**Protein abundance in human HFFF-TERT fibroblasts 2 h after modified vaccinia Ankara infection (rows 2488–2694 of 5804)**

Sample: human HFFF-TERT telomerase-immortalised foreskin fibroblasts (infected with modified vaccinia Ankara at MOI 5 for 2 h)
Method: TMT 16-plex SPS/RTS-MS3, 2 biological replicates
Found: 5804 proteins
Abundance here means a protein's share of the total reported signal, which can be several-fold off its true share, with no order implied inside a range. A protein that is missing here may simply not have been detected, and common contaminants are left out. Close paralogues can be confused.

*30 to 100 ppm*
gene name	protein	organism
AARSD1	Alanyl-tRNA editing protein Aarsd1	Homo sapiens
AATF	Protein AATF	Homo sapiens
ABCC1	Multidrug resistance-associated protein 1	Homo sapiens
ACBD5	Acyl-CoA-binding domain-containing protein 5	Homo sapiens
ACOT2	Acyl-coenzyme A thioesterase 2, mitochondrial	Homo sapiens
ACTBL2	Beta-actin-like protein 2	Homo sapiens
AGO2	Protein argonaute-2	Homo sapiens
AK3	GTP:AMP phosphotransferase AK3, mitochondrial	Homo sapiens
AKR1C2	Aldo-keto reductase family 1 member C2	Homo sapiens
ARAP1	Arf-GAP with Rho-GAP domain, ANK repeat and PH domain-containing protein 1	Homo sapiens
ARFGAP1	ADP-ribosylation factor GTPase-activating protein 1	Homo sapiens
ARMC9	LisH domain-containing protein ARMC9	Homo sapiens
ARPC1A	Actin-related protein 2/3 complex subunit 1A	Homo sapiens
ATP5IF1	ATPase inhibitor, mitochondrial	Homo sapiens
ATRX	Transcriptional regulator ATRX	Homo sapiens
BTAF1	TATA-binding protein-associated factor 172	Homo sapiens
C1orf198	Uncharacterized protein C1orf198	Homo sapiens
CALCOCO2	Calcium-binding and coiled-coil domain-containing protein 2	Homo sapiens
CAMK1D	Calcium/calmodulin-dependent protein kinase type 1D	Homo sapiens
CAMSAP2	Calmodulin-regulated spectrin-associated protein 2	Homo sapiens
CCDC25	Coiled-coil domain-containing protein 25	Homo sapiens
CDK5	Cyclin-dependent kinase 5	Homo sapiens
CEP250	Centrosome-associated protein CEP250	Homo sapiens
CFDP1	Craniofacial development protein 1	Homo sapiens
CHD2	Chromodomain-helicase-DNA-binding protein 2	Homo sapiens
COG4	Conserved oligomeric Golgi complex subunit 4	Homo sapiens
COX6C	Cytochrome c oxidase subunit 6C	Homo sapiens
CRIM1	Cysteine-rich motor neuron 1 protein	Homo sapiens
CTIF	CBP80/20-dependent translation initiation factor	Homo sapiens
CUX1	Homeobox protein cut-like 1	Homo sapiens
DAG1	Dystroglycan 1	Homo sapiens
DDAH2	Putative hydrolase DDAH2	Homo sapiens
DDX10	Probable ATP-dependent RNA helicase DDX10	Homo sapiens
DDX20	Probable ATP-dependent RNA helicase DDX20	Homo sapiens
DDX3Y	ATP-dependent RNA helicase DDX3Y	Homo sapiens
DES	Desmin	Homo sapiens
DHX16	Pre-mRNA-splicing factor ATP-dependent RNA helicase DHX16	Homo sapiens
DIAPH2	Protein diaphanous homolog 2	Homo sapiens
DNAJB12	DnaJ homolog subfamily B member 12	Homo sapiens
DNM3	Dynamin-3	Homo sapiens
ECH1	Delta(3,5)-Delta(2,4)-dienoyl-CoA isomerase, mitochondrial	Homo sapiens
ECM1	Extracellular matrix protein 1	Homo sapiens
EFR3A	Protein EFR3 homolog A	Homo sapiens
ELMO2	Engulfment and cell motility protein 2	Homo sapiens
EMG1	Ribosomal RNA small subunit methyltransferase NEP1	Homo sapiens
ERBIN	Erbin	Homo sapiens
ERGIC3	Endoplasmic reticulum-Golgi intermediate compartment protein 3	Homo sapiens
ETFDH	Electron transfer flavoprotein-ubiquinone oxidoreductase, mitochondrial	Homo sapiens
EXOSC5	Exosome complex component RRP46	Homo sapiens
FAM118B	Protein FAM118B	Homo sapiens
FAP	Prolyl endopeptidase FAP	Homo sapiens
FBLIM1	Filamin-binding LIM protein 1	Homo sapiens
FBXL18	F-box/LRR-repeat protein 18	Homo sapiens
FECH	Ferrochelatase, mitochondrial	Homo sapiens
FIBP	Acidic fibroblast growth factor intracellular-binding protein	Homo sapiens
FN3KRP	Ketosamine-3-kinase	Homo sapiens
GCC1	GRIP and coiled-coil domain-containing protein 1	Homo sapiens
GIPC1	PDZ domain-containing protein GIPC1	Homo sapiens
GLUL	Glutamine synthetase	Homo sapiens
GOLPH3	Golgi phosphoprotein 3	Homo sapiens
GRHPR	Glyoxylate reductase/hydroxypyruvate reductase	Homo sapiens
HEBP2	Heme-binding protein 2	Homo sapiens
HERC1	Probable E3 ubiquitin-protein ligase HERC1	Homo sapiens
HEXA	Beta-hexosaminidase subunit alpha	Homo sapiens
HIP1	Huntingtin-interacting protein 1	Homo sapiens
HMGA2	High mobility group protein HMGI-C	Homo sapiens
HSF1	Heat shock factor protein 1	Homo sapiens
HSPBP1	Hsp70-binding protein 1	Homo sapiens
HTATIP2	Protein HTATIP2	Homo sapiens
IFT25	Intraflagellar transport protein 25 homolog	Homo sapiens
IKBKG	NF-kappa-B essential modulator	Homo sapiens
JAK1	Tyrosine-protein kinase JAK1	Homo sapiens
KDM1A	Lysine-specific histone demethylase 1A	Homo sapiens
KDM3B	Lysine-specific demethylase 3B	Homo sapiens
KIAA1217	Sickle tail protein homolog	Homo sapiens
KIF1C	Kinesin-like protein KIF1C	Homo sapiens
LACTB	Serine beta-lactamase-like protein LACTB, mitochondrial	Homo sapiens
LAMTOR1	Ragulator complex protein LAMTOR1	Homo sapiens
LANCL1	Glutathione S-transferase LANCL1	Homo sapiens
LIMK2	LIM domain kinase 2	Homo sapiens
LRRC57	Leucine-rich repeat-containing protein 57	Homo sapiens
LRSAM1	E3 ubiquitin-protein ligase LRSAM1	Homo sapiens
LSM14A	Protein LSM14 homolog A	Homo sapiens
LSM6	U6 snRNA-associated Sm-like protein LSm6	Homo sapiens
MACROH2A2	Core histone macro-H2A.2	Homo sapiens
MAP1S	Microtubule-associated protein 1S	Homo sapiens
MDC1	Mediator of DNA damage checkpoint protein 1	Homo sapiens
MED17	Mediator of RNA polymerase II transcription subunit 17	Homo sapiens
MEPCE	7SK snRNA methylphosphate capping enzyme	Homo sapiens
MGAT1	Alpha-1,3-mannosyl-glycoprotein 2-beta-N-acetylglucosaminyltransferase	Homo sapiens
MOCS2	Molybdopterin synthase catalytic subunit	Homo sapiens
MRPL28	Large ribosomal subunit protein bL28m	Homo sapiens
MRPS22	Small ribosomal subunit protein mS22	Homo sapiens
MRRF	Ribosome-recycling factor, mitochondrial	Homo sapiens
MSH3	DNA mismatch repair protein Msh3	Homo sapiens
MTHFD2	Bifunctional methylenetetrahydrofolate dehydrogenase/cyclohydrolase, mitochondrial	Homo sapiens
MVA037	IActA-like proline repeat-containing protein	Vaccinia virus
MVA113	Putative 8.9k protein	Vaccinia virus
MVA156	Putative 8.8k protein	Vaccinia virus
MYCBP	c-Myc-binding protein	Homo sapiens
NAA35	N-alpha-acetyltransferase 35, NatC auxiliary subunit	Homo sapiens
NBN	Nibrin	Homo sapiens
NCDN	Neurochondrin	Homo sapiens
NCLN	BOS complex subunit NCLN	Homo sapiens
NDUFA5	NADH dehydrogenase [ubiquinone] 1 alpha subcomplex subunit 5	Homo sapiens
NEDD1	Protein NEDD1	Homo sapiens
NELFA	Negative elongation factor A	Homo sapiens
NHERF2	Na(+)/H(+) exchange regulatory cofactor NHE-RF2	Homo sapiens
NPH1	Nucleoside triphosphatase I	Vaccinia virus
NSA2	Ribosome biogenesis protein NSA2 homolog	Homo sapiens
NUDCD3	NudC domain-containing protein 3	Homo sapiens
NUF2	Kinetochore protein Nuf2	Homo sapiens
NUP214	Nuclear pore complex protein Nup214	Homo sapiens
OPG101	Thymidine kinase	Vaccinia virus
PAIP1	Polyadenylate-binding protein-interacting protein 1	Homo sapiens
PANK4	4'-phosphopantetheine phosphatase	Homo sapiens
PCID2	PCI domain-containing protein 2	Homo sapiens
PDGFRA	Platelet-derived growth factor receptor alpha	Homo sapiens
PGRMC1	Membrane-associated progesterone receptor component 1	Homo sapiens
PHF5A	PHD finger-like domain-containing protein 5A	Homo sapiens
PHLDB2	Pleckstrin homology-like domain family B member 2	Homo sapiens
PHPT1	14 kDa phosphohistidine phosphatase	Homo sapiens
PIGS	GPI-anchor transamidase component PIGS	Homo sapiens
PIK3C2A	Phosphatidylinositol 4-phosphate 3-kinase C2 domain-containing subunit alpha	Homo sapiens
PNKP	Bifunctional polynucleotide phosphatase/kinase	Homo sapiens
POLR2J	DNA-directed RNA polymerase II subunit RPB11-a	Homo sapiens
PPIE	Peptidyl-prolyl cis-trans isomerase E	Homo sapiens
PPIL4	Peptidyl-prolyl cis-trans isomerase-like 4	Homo sapiens
PPM1F	Protein phosphatase 1F	Homo sapiens
PPP1R9B	Neurabin-2	Homo sapiens
PREPL	Prolyl endopeptidase-like	Homo sapiens
PSME4	Proteasome activator complex subunit 4	Homo sapiens
PTTG1IP	Pituitary tumor-transforming gene 1 protein-interacting protein	Homo sapiens
PURA	Transcriptional activator protein Pur-alpha	Homo sapiens
QRICH1	Transcriptional regulator QRICH1	Homo sapiens
RAB35	Ras-related protein Rab-35	Homo sapiens
RBM42	RNA-binding protein 42	Homo sapiens
RRP1B	Ribosomal RNA processing protein 1 homolog B	Homo sapiens
SAP18	Histone deacetylase complex subunit SAP18	Homo sapiens
SAP30BP	SAP30-binding protein	Homo sapiens
SCAF4	SR-related and CTD-associated factor 4	Homo sapiens
SCRIB	Protein scribble homolog	Homo sapiens
SCRN3	Secernin-3	Homo sapiens
SDF2	Stromal cell-derived factor 2	Homo sapiens
SEC11A	Signal peptidase complex catalytic subunit SEC11A	Homo sapiens
SEC61A1	Protein transport protein Sec61 subunit alpha isoform 1	Homo sapiens
SF3B6	Splicing factor 3B subunit 6	Homo sapiens
SH2D4A	SH2 domain-containing protein 4A	Homo sapiens
SH3PXD2B	SH3 and PX domain-containing protein 2B	Homo sapiens
SHMT1	Serine hydroxymethyltransferase, cytosolic	Homo sapiens
SIN3B	Paired amphipathic helix protein Sin3b	Homo sapiens
SLC25A11	Mitochondrial 2-oxoglutarate/malate carrier protein	Homo sapiens
SLTM	SAFB-like transcription modulator	Homo sapiens
SMAP2	Stromal membrane-associated protein 2	Homo sapiens
SNRPB2	U2 small nuclear ribonucleoprotein B''	Homo sapiens
SNX18	Sorting nexin-18	Homo sapiens
SPAG5	Sperm-associated antigen 5	Homo sapiens
SPC24	Kinetochore protein Spc24	Homo sapiens
SPDL1	Protein Spindly	Homo sapiens
SRSF2	Serine/arginine-rich splicing factor 2	Homo sapiens
SRSF6	Serine/arginine-rich splicing factor 6	Homo sapiens
SRSF7	Serine/arginine-rich splicing factor 7	Homo sapiens
STRN	Striatin	Homo sapiens
STX7	Syntaxin-7	Homo sapiens
SUGP1	SURP and G-patch domain-containing protein 1	Homo sapiens
TACC1	Transforming acidic coiled-coil-containing protein 1	Homo sapiens
TAOK1	Serine/threonine-protein kinase TAO1	Homo sapiens
TBL1X	F-box-like/WD repeat-containing protein TBL1X	Homo sapiens
TCP11L1	T-complex protein 11-like protein 1	Homo sapiens
TFCP2	Alpha-globin transcription factor CP2	Homo sapiens
TFIP11	Tuftelin-interacting protein 11	Homo sapiens
TIA1	Cytotoxic granule associated RNA binding protein TIA1	Homo sapiens
TMEM119	Transmembrane protein 119	Homo sapiens
TNPO2	Transportin-2	Homo sapiens
TNPO3	Transportin-3	Homo sapiens
TOLLIP	Toll-interacting protein	Homo sapiens
TP53RK	EKC/KEOPS complex subunit TP53RK	Homo sapiens
TRIM3	Tripartite motif-containing protein 3	Homo sapiens
TRIM32	E3 ubiquitin-protein ligase TRIM32	Homo sapiens
TRIM33	E3 ubiquitin-protein ligase TRIM33	Homo sapiens
TRIP10	Cdc42-interacting protein 4	Homo sapiens
TRIR	Telomerase RNA component interacting RNase	Homo sapiens
TRMT5	tRNA (guanine(37)-N(1))-methyltransferase	Homo sapiens
TTC27	Tetratricopeptide repeat protein 27	Homo sapiens
TXN2	Thioredoxin, mitochondrial	Homo sapiens
UBE3A	Ubiquitin-protein ligase E3A	Homo sapiens
UBE4A	Ubiquitin conjugation factor E4 A	Homo sapiens
UBXN4	UBX domain-containing protein 4	Homo sapiens
UCK2	Uridine-cytidine kinase 2	Homo sapiens
USP48	Ubiquitin carboxyl-terminal hydrolase 48	Homo sapiens
UTP11	Probable U3 small nucleolar RNA-associated protein 11	Homo sapiens
UTP15	U3 small nucleolar RNA-associated protein 15 homolog	Homo sapiens
VAMP7	Vesicle-associated membrane protein 7	Homo sapiens
VIRMA	Protein virilizer homolog	Homo sapiens
VPS26B	Vacuolar protein sorting-associated protein 26B	Homo sapiens
VPS33A	Vacuolar protein sorting-associated protein 33A	Homo sapiens
VPS8	Vacuolar protein sorting-associated protein 8 homolog	Homo sapiens
VRK1	Serine/threonine-protein kinase VRK1	Homo sapiens
WDR11	WD repeat-containing protein 11	Homo sapiens
WDR26	WD repeat-containing protein 26	Homo sapiens
WDR5	WD repeat-containing protein 5	Homo sapiens
XPO7	Exportin-7	Homo sapiens
ZC3H4	Zinc finger CCCH domain-containing protein 4	Homo sapiens
ZC3H7A	Zinc finger CCCH domain-containing protein 7A	Homo sapiens
ZFYVE16	Zinc finger FYVE domain-containing protein 16	Homo sapiens
ZNF207	BUB3-interacting and GLEBS motif-containing protein ZNF207	Homo sapiens
ZZEF1	Zinc finger ZZ-type and EF-hand domain-containing protein 1	Homo sapiens